Title: Drosophila melanogaster RpS15Ab Small ribosomal subunit protein uS8B [Q7KR04]

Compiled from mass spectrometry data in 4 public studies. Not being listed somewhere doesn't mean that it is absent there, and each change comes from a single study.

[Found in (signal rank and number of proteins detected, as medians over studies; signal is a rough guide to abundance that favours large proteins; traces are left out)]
  prepupa  no. 2400 of 6900 (1 study)
  testis  no. 2400 of 5700 (1 study)
  larva  no. 3400 of 5100 (2 studies, 3400 to 3500)

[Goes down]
  dissected guts of adult female Drosophila melanogaster; P. entomophila infection (16 h) vs uninfected: 2.1-fold (n=5)